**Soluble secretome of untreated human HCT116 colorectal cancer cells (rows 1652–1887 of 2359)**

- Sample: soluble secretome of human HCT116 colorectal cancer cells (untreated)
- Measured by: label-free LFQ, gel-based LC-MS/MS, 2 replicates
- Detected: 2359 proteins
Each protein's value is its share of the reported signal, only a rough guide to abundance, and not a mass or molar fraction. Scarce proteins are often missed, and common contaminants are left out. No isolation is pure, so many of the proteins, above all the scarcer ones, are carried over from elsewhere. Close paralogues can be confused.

BAR/IMD domain-containing adapter protein 2 (BAIAP2): 21 ppm; Peptidylprolyl isomerase domain and WD repeat-containing protein 1 (PPWD1): 20 ppm; Cleavage and polyadenylation specificity factor subunit 3 (CPSF3): 20 ppm; Complement C1r subcomponent-like protein (C1RL): 20 ppm; Acyl-coenzyme A diphosphatase NUDT19 (NUDT19): 20 ppm; Cadherin EGF LAG seven-pass G-type receptor 2 (CELSR2): 20 ppm; Leucine-rich PPR motif-containing protein, mitochondrial (LRPPRC): 20 ppm; N-acetyltaurine hydrolase (PTER): 20 ppm; Nicotinate phosphoribosyltransferase (NAPRT): 20 ppm; Aspartyl/asparaginyl beta-hydroxylase (ASPH): 20 ppm; Splicing factor 3A subunit 2 (SF3A2): 20 ppm, seen in 1 of 2; Serine/threonine-protein phosphatase 2A 56 kDa regulatory subunit delta isoform (PPP2R5D): 20 ppm; RNA-binding protein FXR1 (FXR1): 20 ppm; Flotillin-2 (FLOT2): 20 ppm; COP9 signalosome complex subunit 7a (COPS7A): 20 ppm; E3 ubiquitin-protein ligase Itchy homolog (ITCH): 20 ppm; Ras-related protein Rab-1A (RAB1A): 20 ppm; Ubiquitin-conjugating enzyme E2 E2 (UBE2E2): 20 ppm; Sec1 family domain-containing protein 1 (SCFD1): 20 ppm; Neuroligin-2 (NLGN2/NLGN4Y/NLGN4X/…): 20 ppm; Exportin-7 (XPO7): 19 ppm; Receptor-type tyrosine-protein phosphatase eta (PTPRJ): 19 ppm; UDP-N-acetylhexosamine pyrophosphorylase (UAP1): 19 ppm; Collagen triple helix repeat-containing protein 1 (CTHRC1): 19 ppm; Poly(A) polymerase alpha (PAPOLA/PAPOLB): 19 ppm; Angiopoietin-related protein 4 (ANGPTL4): 19 ppm; Protein tyrosine phosphatase type IVA 2 (PTP4A2): 19 ppm, seen in 1 of 2; Putative nucleoside diphosphate kinase (NME2P1): 19 ppm, seen in 1 of 2; Protein HEXIM1 (HEXIM1): 19 ppm.
Ragulator complex protein LAMTOR2 (LAMTOR2): 19 ppm; Ornithine aminotransferase, mitochondrial (OAT): 19 ppm; N-acetyllactosaminide beta-1,3-N-acetylglucosaminyltransferase 3 (B3GNT3): 19 ppm; Acylphosphatase-2 (ACYP2): 19 ppm; Tissue factor pathway inhibitor (TFPI): 19 ppm; Reticulon-4 receptor-like 2 (RTN4RL2): 19 ppm; Large ribosomal subunit protein eL21 (RPL21): 19 ppm, seen in 1 of 2; Golgin subfamily A member 3 (GOLGA3): 19 ppm; Melanoma-associated antigen B2 (MAGEB2/MAGEB4/MAGEB10/…): 19 ppm; Ethanolamine-phosphate cytidylyltransferase (PCYT2): 19 ppm; Ribulose-phosphate 3-epimerase (RPE): 19 ppm; SEC23-interacting protein (SEC23IP): 18 ppm; Protein CREG1 (CREG1): 18 ppm; Sorting nexin-9 (SNX9): 18 ppm; Proteasome maturation protein (POMP): 18 ppm; Prolyl 4-hydroxylase subunit alpha-1 (P4HA1): 18 ppm; Large ribosomal subunit protein eL34 (RPL34): 18 ppm, seen in 1 of 2; Unconventional myosin-VI (MYO6): 18 ppm; Prefoldin subunit 4 (PFDN4): 18 ppm; Pseudouridylate synthase RPUSD2 (RPUSD2): 18 ppm; Calcium/calmodulin-dependent protein kinase type II subunit delta (CAMK2D): 18 ppm; Palladin (PALLD): 18 ppm; DNA primase small subunit (PRIM1): 18 ppm; Histone-lysine N-methyltransferase SETD7 (SETD7): 18 ppm; Huntingtin-interacting protein 1-related protein (HIP1R): 18 ppm; Peptidyl-prolyl cis-trans isomerase E (PPIE): 18 ppm; Deoxyribose-phosphate aldolase (DERA): 18 ppm; COP9 signalosome complex subunit 7b (COPS7B): 18 ppm; Syntaxin-binding protein 1 (STXBP1): 18 ppm.
Jupiter microtubule associated homolog 2 (JPT2): 18 ppm; Large ribosomal subunit protein eL32 (RPL32): 18 ppm, seen in 1 of 2; Methionine aminopeptidase 1 (METAP1): 18 ppm, seen in 1 of 2; Retbindin (RTBDN): 18 ppm, seen in 1 of 2; Coiled-coil domain-containing protein 6 (CCDC6): 18 ppm; Elongator complex protein 1 (ELP1): 18 ppm; Peptidyl-prolyl cis-trans isomerase-like 4 (PPIL4): 17 ppm; Transcriptional regulator protein Pur-beta (PURB/PURG): 17 ppm; Ubiquitin-protein ligase E3A (UBE3A): 17 ppm; General transcription factor II-I (GTF2I/GTF2IRD2/GTF2IRD2B): 17 ppm; Charged multivesicular body protein 6 (CHMP6): 17 ppm, seen in 1 of 2; DDB1- and CUL4-associated factor 7 (DCAF7): 17 ppm; Interferon-induced transmembrane protein 1 (IFITM1/IFITM2/IFITM3): 17 ppm; C-type mannose receptor 2 (MRC2): 17 ppm; Follistatin-related protein 3 (FSTL3): 17 ppm; Calpastatin (CAST): 17 ppm; Retinoid-binding protein 7 (RBP7): 17 ppm, seen in 1 of 2; RNA polymerase II subunit A C-terminal domain phosphatase SSU72 (SSU72): 17 ppm; Nuclear pore complex protein Nup50 (NUP50): 17 ppm; 28 kDa heat- and acid-stable phosphoprotein (PDAP1): 17 ppm, seen in 1 of 2; Sortilin (SORT1): 17 ppm; Cytoplasmic dynein 1 intermediate chain 2 (DYNC1I2): 17 ppm; Signal recognition particle subunit SRP72 (SRP72): 17 ppm; SRSF protein kinase 2 (SRPK2/SRPK3): 17 ppm, seen in 1 of 2; Fermitin family homolog 2 (FERMT2): 17 ppm; Oxaloacetate tautomerase FAHD2A, mitochondrial (FAHD2A/FAHD2B): 17 ppm; UV excision repair protein RAD23 homolog A (RAD23A): 17 ppm, seen in 1 of 2; Tubulin-specific chaperone D (TBCD): 17 ppm, seen in 1 of 2; Platelet-derived growth factor C (PDGFC): 17 ppm.
Disintegrin and metalloproteinase domain-containing protein 19 (ADAM19): 17 ppm; Liprin-beta-1 (PPFIBP1): 17 ppm; Jupiter microtubule associated homolog 1 (JPT1): 17 ppm, seen in 1 of 2; Signal recognition particle 19 kDa protein (SRP19): 16 ppm; Fibroblast growth factor receptor-like 1 (FGFRL1): 16 ppm; SEC14-like protein 2 (SEC14L2): 16 ppm; Calcium-regulated heat-stable protein 1 (CARHSP1): 16 ppm, seen in 1 of 2; Dynein axonemal assembly factor 10 (DNAAF10): 16 ppm; Periplakin (PPL): 16 ppm; Gametocyte-specific factor 1 (GTSF1): 16 ppm; Large ribosomal subunit protein eL36 (RPL36): 16 ppm, seen in 1 of 2; Receptor expression-enhancing protein 5 (REEP5): 16 ppm, seen in 1 of 2; NHL repeat-containing protein 2 (NHLRC2): 16 ppm; Vacuolar protein-sorting-associated protein 36 (VPS36): 16 ppm, seen in 1 of 2; E3 ubiquitin-protein ligase HECTD1 (HECTD1): 16 ppm; Esterase OVCA2 (OVCA2): 16 ppm; Interferon-induced, double-stranded RNA-activated protein kinase (EIF2AK2): 16 ppm; L-aminoadipate-semialdehyde dehydrogenase-phosphopantetheinyl transferase (AASDHPPT): 16 ppm; Calponin-2 (CNN2): 16 ppm; Cystathionine gamma-lyase (CTH): 16 ppm; Guanine nucleotide-binding protein-like 1 (GNL1): 16 ppm; Leucine-rich repeat and immunoglobulin-like domain-containing nogo receptor-interacting protein 1 (LINGO1/LINGO2): 16 ppm; Thiopurine S-methyltransferase (TPMT): 16 ppm, seen in 1 of 2; Acid ceramidase (ASAH1): 16 ppm; Microtubule-associated protein tau (MAPT): 16 ppm; Stalled ribosome sensor GCN1 (GCN1): 16 ppm; Ataxin-2-like protein (ATXN2L): 16 ppm; Very-long-chain (3R)-3-hydroxyacyl-CoA dehydratase 3 (HACD3): 16 ppm; Phosphatidylinositol-binding clathrin assembly protein (PICALM/SNAP91): 16 ppm, seen in 1 of 2.
Tyrosine-protein phosphatase non-receptor type 1 (PTPN1): 16 ppm; Selenocysteine lyase (SCLY): 16 ppm; Glucosamine-6-phosphate deaminase 2 (GNPDA2): 16 ppm, seen in 1 of 2; Complement C1r subcomponent (C1R): 16 ppm; N-acylneuraminate cytidylyltransferase (CMAS): 15 ppm; Phosducin-like protein 3 (PDCL3): 15 ppm; Lysine-specific histone demethylase 1A (KDM1A): 15 ppm, seen in 1 of 2; U2 snRNP-associated SURP motif-containing protein (U2SURP): 15 ppm; A-kinase anchor protein 8-like (AKAP8L): 15 ppm; rRNA N(6)-adenosine-methyltransferase METTL5 (METTL5): 15 ppm; N(4)-(beta-N-acetylglucosaminyl)-L-asparaginase (AGA): 15 ppm, seen in 1 of 2; Zinc finger protein ZPR1 (ZPR1): 15 ppm; SREBP regulating gene protein (SPRING1): 15 ppm; Armadillo repeat-containing protein 10 (ARMC10): 15 ppm; Tumor necrosis factor receptor superfamily member 12A (TNFRSF12A): 15 ppm, seen in 1 of 2; AP-1 complex subunit sigma-1A (AP1S1): 15 ppm; Delta(3,5)-Delta(2,4)-dienoyl-CoA isomerase, mitochondrial (ECH1): 15 ppm; Methylosome subunit pICln (CLNS1A): 15 ppm; RNA polymerase-associated protein CTR9 homolog (CTR9): 15 ppm; Persulfide dioxygenase ETHE1, mitochondrial (ETHE1): 15 ppm; Splicing factor 3B subunit 5 (SF3B5): 15 ppm, seen in 1 of 2; Acetyl-CoA acetyltransferase, mitochondrial (ACAT1): 15 ppm; Emerin (EMD): 15 ppm; Serine/threonine-protein phosphatase CPPED1 (CPPED1): 15 ppm, seen in 1 of 2; Retinal rod rhodopsin-sensitive cGMP 3',5'-cyclic phosphodiesterase subunit delta (PDE6D): 15 ppm; Ethylmalonyl-CoA decarboxylase (ECHDC1): 15 ppm; NEDD8 ultimate buster 1 (NUB1): 15 ppm; NudC domain-containing protein 2 (NUDCD2): 15 ppm, seen in 1 of 2; Zinc finger RNA-binding protein (ZFR): 15 ppm.
SNW domain-containing protein 1 (SNW1): 15 ppm; Ribonucleoside-diphosphate reductase subunit M2 (RRM2): 15 ppm, seen in 1 of 2; DNA-directed RNA polymerase II subunit RPB4 (POLR2D): 15 ppm; Apoptosis regulator BAX (BAX): 15 ppm; Proteasomal ubiquitin receptor ADRM1 (ADRM1): 15 ppm; Serine/threonine-protein phosphatase 4 regulatory subunit 2 (PPP4R2): 15 ppm; Exosome complex component CSL4 (EXOSC1): 15 ppm; Protein O-glucosyltransferase 3 (POGLUT3): 15 ppm; BUB3-interacting and GLEBS motif-containing protein ZNF207 (ZNF207): 15 ppm; Protein transport protein Sec24B (SEC24B): 15 ppm; Proteasome inhibitor PI31 subunit (PSMF1): 15 ppm, seen in 1 of 2; RNA-binding protein 14 (RBM14): 15 ppm; Neural cell adhesion molecule 1 (NCAM1): 15 ppm, seen in 1 of 2; DNA-directed RNA polymerases I and III subunit RPAC1 (POLR1C): 15 ppm; DNA replication complex GINS protein SLD5 (GINS4): 15 ppm; Lysosomal phospholipase A and acyltransferase (PLA2G15): 15 ppm, seen in 1 of 2; Treacle protein (TCOF1): 15 ppm; Chloride intracellular channel protein 3 (CLIC3): 15 ppm; Striatin-3 (STRN3): 15 ppm; Nucleoporin SEH1 (SEH1L): 14 ppm; CUGBP Elav-like family member 1 (CELF1/CELF2): 14 ppm; Semaphorin-6A (SEMA6A/SEMA6D): 14 ppm; Kanadaptin (SLC4A1AP): 14 ppm; Serine/threonine-protein kinase PRP4 homolog (PRP4K): 14 ppm; Serine/arginine repetitive matrix protein 1 (SRRM1): 14 ppm; Semaphorin-3F (SEMA3F): 14 ppm; E3 ubiquitin-protein ligase HUWE1 (HUWE1): 14 ppm; GTPase-activating protein and VPS9 domain-containing protein 1 (GAPVD1): 14 ppm; Serine/threonine-protein phosphatase 4 regulatory subunit 3A (PPP4R3A): 14 ppm.
Protein phosphatase 1B (PPM1B): 14 ppm; Rabankyrin-5 (ANKFY1): 14 ppm; Alpha-soluble NSF attachment protein (NAPA): 14 ppm; Galectin-7 (LGALS7): 14 ppm, seen in 1 of 2; FLYWCH family member 2 (FLYWCH2/FLYWCH1): 14 ppm; UDP-glucuronic acid decarboxylase 1 (UXS1): 14 ppm; Geranylgeranyl transferase type-1 subunit beta (PGGT1B): 14 ppm; DDB1- and CUL4-associated factor 1 (DCAF1): 14 ppm; Alpha-parvin (PARVA): 14 ppm; SRA stem-loop-interacting RNA-binding protein, mitochondrial (SLIRP): 14 ppm; Arfaptin-1 (ARFIP1): 14 ppm; Glycolipid transfer protein (GLTP): 14 ppm; Histone H1.10 (H1-10): 14 ppm; Protein Dr1 (DR1): 14 ppm; Immunoglobulin-binding protein 1 (IGBP1): 14 ppm; Beta-1,4-galactosyltransferase 3 (B4GALT3): 14 ppm; ARF GTPase-activating protein GIT1 (GIT1/GIT2): 14 ppm; Phospholipase A-2-activating protein (PLAA): 14 ppm; Choline-phosphate cytidylyltransferase A (PCYT1A/PCYT1B): 14 ppm; Dynein light chain roadblock-type 1 (DYNLRB1/DYNLRB2): 14 ppm, seen in 1 of 2; 17S U2 SnRNP complex component HTATSF1 (HTATSF1): 14 ppm; Beta-arrestin-1 (ARRB1): 14 ppm; Ephrin-A5 (EFNA5): 14 ppm; Double-stranded RNA-binding protein Staufen homolog 1 (STAU1): 14 ppm; Mitochondrial import receptor subunit TOM34 (TOMM34): 14 ppm; Elongation factor Tu, mitochondrial (TUFM): 14 ppm, seen in 1 of 2; Aminoacylase-1 (ACY1): 13 ppm, seen in 1 of 2; Rho guanine nucleotide exchange factor 1 (ARHGEF1): 13 ppm, seen in 1 of 2; Hepatoma-derived growth factor-related protein 2 (HDGFL2/HDGFL3): 13 ppm.
GTP:AMP phosphotransferase AK3, mitochondrial (AK3): 13 ppm; Serine/threonine-protein phosphatase PGAM5, mitochondrial (PGAM5): 13 ppm; Importin subunit alpha-7 (KPNA6/KPNA5): 13 ppm; Small ribosomal subunit protein eS24 (RPS24): 13 ppm, seen in 1 of 2; Ubiquitin-like modifier-activating enzyme 6 (UBA6): 13 ppm, seen in 1 of 2; Large ribosomal subunit protein uL2 (RPL8): 13 ppm, seen in 1 of 2; Dynactin subunit 3 (DCTN3): 13 ppm, seen in 1 of 2; MMS19 nucleotide excision repair protein homolog (MMS19): 13 ppm; UPF0696 protein C11orf68 (C11orf68): 13 ppm; RNA polymerase-associated protein LEO1 (LEO1): 13 ppm; Sorting nexin-1 (SNX1): 13 ppm; Rho-related GTP-binding protein RhoG (RHOG): 13 ppm, seen in 1 of 2; Rho guanine nucleotide exchange factor 7 (ARHGEF7/ARHGEF6): 13 ppm; Dynactin subunit 4 (DCTN4): 13 ppm; Retinoblastoma-binding protein 5 (RBBP5): 13 ppm; Small nuclear ribonucleoprotein G (SNRPG/SNRPGP15): 13 ppm; Epidermal growth factor receptor substrate 15-like 1 (EPS15L1): 13 ppm; UBX domain-containing protein 1 (UBXN1): 13 ppm; FAS-associated factor 1 (FAF1): 13 ppm; Dual specificity protein phosphatase 23 (DUSP23): 13 ppm, seen in 1 of 2; Probable bifunctional dTTP/UTP pyrophosphatase/methyltransferase protein (ASMTL): 13 ppm; Coiled-coil domain-containing protein 25 (CCDC25): 13 ppm, seen in 1 of 2; Alanyl-tRNA editing protein Aarsd1 (AARSD1): 13 ppm, seen in 1 of 2; Serine incorporator 5 (SERINC5): 13 ppm, seen in 1 of 2; Transcription factor BTF3 homolog 4 (BTF3L4): 13 ppm, seen in 1 of 2; Alpha-ketoglutarate-dependent dioxygenase FTO (FTO): 13 ppm; Pirin (PIR): 13 ppm, seen in 1 of 2; Guanylate kinase (GUK1): 13 ppm; Syndecan-1 (SDC1): 13 ppm, seen in 1 of 2.
Metastasis-associated protein MTA2 (MTA2): 13 ppm; Inorganic pyrophosphatase 2, mitochondrial (PPA2): 13 ppm, seen in 1 of 2; Exostosin-1 (EXT1/EXTL1): 13 ppm; Opioid growth factor receptor (OGFR): 13 ppm.